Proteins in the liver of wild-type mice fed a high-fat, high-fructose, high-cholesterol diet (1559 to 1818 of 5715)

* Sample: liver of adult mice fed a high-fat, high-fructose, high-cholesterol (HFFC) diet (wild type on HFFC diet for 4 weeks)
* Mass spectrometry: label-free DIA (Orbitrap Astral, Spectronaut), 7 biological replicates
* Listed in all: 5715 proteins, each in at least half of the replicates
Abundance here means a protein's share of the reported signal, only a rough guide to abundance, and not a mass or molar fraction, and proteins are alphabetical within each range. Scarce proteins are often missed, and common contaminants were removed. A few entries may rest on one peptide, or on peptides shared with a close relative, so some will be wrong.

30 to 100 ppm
gene_name	description
Abca6	ATP-binding cassette sub-family A member 6
Abcb4	Phosphatidylcholine translocator ABCB4
Abcb7	Iron-sulfur clusters transporter ABCB7, mitochondrial
Abhd11	sn-1-specific diacylglycerol lipase ABHD11
Abhd6	Monoacylglycerol lipase ABHD6
Acad10	Acyl-CoA dehydrogenase family member 10
Acin1	Apoptotic chromatin condensation inducer in the nucleus
Acsf3	Malonate--CoA ligase ACSF3, mitochondrial
Adsl	Adenylosuccinate lyase
Afdn	Afadin
Ambp	Protein AMBP
Amfr	E3 ubiquitin-protein ligase AMFR
Ankrd11	Ankyrin repeat domain-containing protein 11
Ap1m1	AP-1 complex subunit mu-1
Ap2a1	AP-2 complex subunit alpha-1
Ap3d1	AP-3 complex subunit delta-1
Api5	Apoptosis inhibitor 5
Aprt	Adenine phosphoribosyltransferase
Aqp8	Aquaporin-8
Arhgdib	Rho GDP-dissociation inhibitor 2
Armc1	Armadillo repeat-containing protein 1
Arpc1b	Actin-related protein 2/3 complex subunit 1B
Asah1	Acid ceramidase
Atad1	Outer mitochondrial transmembrane helix translocase
Atg3	Ubiquitin-like-conjugating enzyme ATG3
Atp5if1	ATPase inhibitor, mitochondrial
Atp5mj	ATP synthase F(0) complex subunit j, mitochondrial
Atp6v1f	V-type proton ATPase subunit F
B4galt1	Beta-1,4-galactosyltransferase 1
Bet1	BET1 homolog
Bst2	Bone marrow stromal antigen 2
Bzw1	eIF5-mimic protein 2
C4b	Complement C4-B
C8g	Complement component C8 gamma chain
Ca14	Carbonic anhydrase 14
Casp6	Caspase-6
Ccdc25	Coiled-coil domain-containing protein 25
Ccdc47	PAT complex subunit CCDC47
Cd36	Platelet glycoprotein 4
Cd68	Macrosialin
Cdo1	Cysteine dioxygenase type 1
Cdv3	Protein CDV3
Cfb	Complement factor B
Cfl2	Cofilin-2
Chchd10	Coiled-coil-helix-coiled-coil-helix domain containing 10
Chmp4b	Charged multivesicular body protein 4b
Clec4f	C-type lectin domain family 4 member F
Cmc2	COX assembly mitochondrial protein 2 homolog
Cobll1	Cordon-bleu protein-like 1
Cops6	COP9 signalosome complex subunit 6
Coro1a	Coronin-1A
Crat	Carnitine O-acetyltransferase
Cxxc1	CXXC-type zinc finger protein 1
Cyp4a12b	Cytochrome P450 4A12B
Dap	Death-associated protein 1
Dcaf11	DDB1- and CUL4-associated factor 11
Dcps	m7GpppX diphosphatase
Ddx17	Probable ATP-dependent RNA helicase DDX17
Ddx39b	Spliceosome RNA helicase Ddx39b
Dhrs7b	Dehydrogenase/reductase SDR family member 7B
Dlg1	Disks large homolog 1
Dnajc11	DnaJ homolog subfamily C member 11
Dnm2	Dynamin-2
Dpm1	Dolichol-phosphate mannosyltransferase subunit 1
Drg1	Developmentally-regulated GTP-binding protein 1
Ecm1	Extracellular matrix protein 1
Eif2b4	Translation initiation factor eIF2B subunit delta
Eif2s3x	Eukaryotic translation initiation factor 2 subunit 3, X-linked
Emc7	Endoplasmic reticulum membrane protein complex subunit 7
Enpep	Glutamyl aminopeptidase
Eps15	Epidermal growth factor receptor substrate 15
Ergic1	Endoplasmic reticulum-Golgi intermediate compartment protein 1
Fabp5	Fatty acid-binding protein 5
Fam162a	Protein FAM162A
Fam234a	Protein FAM234A
Fat3	Protocadherin Fat 3
Fkbp5	Peptidyl-prolyl cis-trans isomerase FKBP5
Flad1	FAD synthase
Fubp1	Far upstream element-binding protein 1
Gale	UDP-glucose 4-epimerase
Gapdhs	Glyceraldehyde-3-phosphate dehydrogenase, testis-specific
Gar1	H/ACA ribonucleoprotein complex subunit 1
Gart	Trifunctional purine biosynthetic protein adenosine-3
Gmps	GMP synthase [glutamine-hydrolyzing]
Gna11	Guanine nucleotide-binding protein subunit alpha-11
Gnai3	Guanine nucleotide-binding protein G(i) subunit alpha-3
Gnas	Guanine nucleotide-binding protein G(s) subunit alpha isoforms XLas
Gpam	Glycerol-3-phosphate acyltransferase 1, mitochondrial
Gpx4	Phospholipid hydroperoxide glutathione peroxidase GPX4
Grb2	Growth factor receptor-bound protein 2
Gsn	Gelsolin
Gspt1	Eukaryotic peptide chain release factor GTP-binding subunit ERF3A
Gstm3	Glutathione S-transferase Mu 3
Gstm7	Glutathione S-transferase Mu 7
H1-3	Histone H1.3
H1-5	Histone H1.5
H2-K1	H-2 class I histocompatibility antigen, K-B alpha chain
Hdhd5	Haloacid dehalogenase-like hydrolase domain-containing 5
Hexa	Beta-hexosaminidase subunit alpha
Hmgb2	High mobility group protein B2
Hpgd	15-hydroxyprostaglandin dehydrogenase [NAD(+)]
Hsd17b6	17-beta-hydroxysteroid dehydrogenase type 6
Hspa1l	Heat shock 70 kDa protein 1-like
Htatip2	Protein HTATIP2
Htra2	Serine protease HTRA2, mitochondrial
Idh3b	Isocitrate dehydrogenase [NAD] subunit, mitochondrial
Idh3g	Isocitrate dehydrogenase [NAD] subunit gamma 1, mitochondrial
Ifi35	Interferon-induced 35 kDa protein homolog
Ifi47	GTP-binding protein
Igbp1	Immunoglobulin-binding protein 1
Igfbp4	Insulin-like growth factor-binding protein 4
Ighm	Immunoglobulin heavy constant mu
Ilf3	Interleukin enhancer-binding factor 3
Ipo7	Importin-7
Itih1	Inter-alpha-trypsin inhibitor heavy chain H1
Iyd	Iodotyrosine deiodinase 1
Kars1	Lysine--tRNA ligase
Kdm1a	Lysine-specific histone demethylase 1A
Khdrbs1	KH domain-containing, RNA-binding, signal transduction-associated protein 1
Kif5b	Kinesin-1 heavy chain
Kpna3	Importin subunit alpha-4
Larp4	La-related protein 4
Ldlr	Low-density lipoprotein receptor
Lipa	Lysosomal acid lipase/cholesteryl ester hydrolase
Lpp	Lipoma-preferred partner homolog
Lsm7	U6 snRNA-associated Sm-like protein LSm7
Lsm8	U6 snRNA-associated Sm-like protein LSm8
Luc7l2	Putative RNA-binding protein Luc7-like 2
Lypla2	Acyl-protein thioesterase 2
Lyplal1	Lysophospholipase-like protein 1
Magoh/Magohb	Protein mago nashi homolog
Magt1	Dolichyl-diphosphooligosaccharide--protein glycosyltransferase subunit MAGT1
Maip1	m-AAA protease-interacting protein 1, mitochondrial
Man2a1	Alpha-mannosidase 2
Map2k1	Dual specificity mitogen-activated protein kinase kinase 1
Map4	Microtubule-associated protein 4
Mapre1	Microtubule-associated protein RP/EB family member 1
Mbl2	Mannose-binding protein C
Memo1	Protein MEMO1
Mrpl11	Large ribosomal subunit protein uL11m
Mrpl24	Large ribosomal subunit protein uL24m
Mrps23	Small ribosomal subunit protein mS23
Mrps27	Small ribosomal subunit protein mS27
Mrps30	Large ribosomal subunit protein mL65
Mrps5	Small ribosomal subunit protein uS5m
Mtap	S-methyl-5'-thioadenosine phosphorylase
Mtfp1	Mitochondrial fission process protein 1
Mug2	Murinoglobulin-2
Mycbp	c-Myc-binding protein
Mydgf	Myeloid-derived growth factor
Myg1	MYG1 exonuclease
Mylk	Myosin light chain kinase, smooth muscle
Myo6	Unconventional myosin-VI
Nags	N-acetylglutamate synthase, mitochondrial
Nckap5l	Nck-associated protein 5-like
Ndufaf1	Complex I intermediate-associated protein 30, mitochondrial
Ndufaf2	NADH dehydrogenase [ubiquinone] 1 alpha subcomplex assembly factor 2
Necap1	Adaptin ear-binding coat-associated protein 1
Nfu1	NFU1 iron-sulfur cluster scaffold homolog, mitochondrial
Nit1	Deaminated glutathione amidase
Nmi	N-myc-interactor
Nolc1	Nucleolar and coiled-body phosphoprotein 1
Nutf2	Nuclear transport factor 2
Ociad2	OCIA domain-containing protein 2
Ogfr	Opioid growth factor receptor
Or51a7	Olfactory receptor
Or6c76b	Olfactory receptor
Oxsm	3-oxoacyl-[acyl-carrier-protein] synthase, mitochondrial
Pals2	Protein PALS2
Pcmt1	Protein-L-isoaspartate(D-aspartate) O-methyltransferase
Pdap1	28 kDa heat- and acid-stable phosphoprotein
Pdk2	[Pyruvate dehydrogenase (acetyl-transferring)] kinase isozyme 2, mitochondrial
Pdlim5	PDZ and LIM domain protein 5
Pepd	Xaa-Pro dipeptidase
Pex5	Peroxisomal targeting signal 1 receptor
Pex6	Peroxisomal ATPase PEX6
Pfkfb1	6-phosphofructo-2-kinase/fructose-2,6-bisphosphatase 1
Phkb	Phosphorylase b kinase regulatory subunit beta
Phpt1	14 kDa phosphohistidine phosphatase
Pla2g15	Lysosomal phospholipase A and acyltransferase
Plaa	Phospholipase A-2-activating protein
Plpbp	Pyridoxal phosphate homeostasis protein
Plpp3	Phospholipid phosphatase 3
Ppm1b	Protein phosphatase 1B
Ppp1ca	Serine/threonine-protein phosphatase PP1-alpha catalytic subunit
Prelp	Prolargin
Prpf8	Pre-mRNA-processing-splicing factor 8
Prph	Peripherin
Prps1	Ribose-phosphate pyrophosphokinase 1
Psmd9	26S proteasome non-ATPase regulatory subunit 9
Ptcd3	Small ribosomal subunit protein mS39
Ptpn11	Tyrosine-protein phosphatase non-receptor type 11
Pym1	Partner of Y14 and mago
Q8WUR0	Protein C19orf12 homolog
Qki	KH domain-containing RNA-binding protein QKI
Rab5a	Ras-related protein Rab-5A
Rac1	Ras-related C3 botulinum toxin substrate 1
Ralb	Ras-related protein Ral-B
Rbm14	RNA-binding protein 14
Rexo2	Oligoribonuclease, mitochondrial
Rhog	Rho-related GTP-binding protein RhoG
Rmdn2	Regulator of microtubule dynamics protein 2
Rpl35	Large ribosomal subunit protein uL29
Rtn4	Reticulon-4
S100a6	Protein S100-A6
Sat2	Thialysine N-epsilon-acetyltransferase
Sco1	Protein SCO1 homolog, mitochondrial
Sdc1	Syndecan-1
Sdhc	Succinate dehydrogenase cytochrome b560 subunit, mitochondrial
Sec13	Protein SEC13 homolog
Sec16b	Protein transport protein Sec16B
Selenbp1	Methanethiol oxidase
Sephs1	Selenide, water dikinase 1
Serpinf2	Alpha-2-antiplasmin
Sf3b3	Splicing factor 3B subunit 3
Sgpl1	Sphingosine-1-phosphate lyase 1
Sh3gl3	Endophilin-A3
Slc22a1	Solute carrier family 22 member 1
Slc25a21	Mitochondrial 2-oxodicarboxylate carrier
Slc26a1	Sulfate anion transporter 1
Slc39a14	Metal cation symporter ZIP14
Snap23	Synaptosomal-associated protein 23
Snap47	Synaptosomal-associated protein 47
Snrpd2	Small nuclear ribonucleoprotein Sm D2
Snrpg	Small nuclear ribonucleoprotein G
Snx9	Sorting nexin-9
Sorbs1	Sorbin and SH3 domain-containing protein 1
Spcs1	Signal peptidase complex subunit 1
Spta1	Spectrin alpha chain, erythrocytic 1
Srp14	Signal recognition particle 14 kDa protein
Srsf6	Serine/arginine-rich splicing factor 6
Ssb	Lupus La protein homolog
Stt3b	Dolichyl-diphosphooligosaccharide--protein glycosyltransferase subunit STT3B
Sugct	Succinyl-CoA:glutarate CoA-transferase
Syap1	Synapse-associated protein 1
Tbc1d24	TBC1 domain family member 24
Tbc1d32	Protein broad-minded
Timm10	Mitochondrial import inner membrane translocase subunit Tim10
Tmbim6	Bax inhibitor 1
Tmem126a	Transmembrane protein 126A
Tmem214	Transmembrane protein 214
Tmod3	Tropomodulin-3
Tmx2	Thioredoxin-related transmembrane protein 2
Tpd52	Tumor protein D52
Tsc22d1	TSC22 domain family protein 1
Tspan31/Tspan13	Tetraspanin-31
Tubb5	Tubulin beta-5 chain
Txndc17	Thioredoxin domain-containing protein 17
U2af1	Splicing factor U2AF 35 kDa subunit
Ube2d2	Ubiquitin-conjugating enzyme E2 D2
Ube3a	Ubiquitin-protein ligase E3A
Ubl5	Ubiquitin-like protein 5
Ubxn4	UBX domain-containing protein 4
Upp2	Uridine phosphorylase 2
Usp9x	Ubiquitin carboxyl-terminal hydrolase 9X
Vat1	Synaptic vesicle membrane protein VAT-1 homolog
Vma21	Vacuolar ATPase assembly integral membrane protein Vma21
Xpnpep1	Xaa-Pro aminopeptidase 1
Zc3h15	Zinc finger CCCH domain-containing protein 15
Zmpste24	CAAX prenyl protease 1 homolog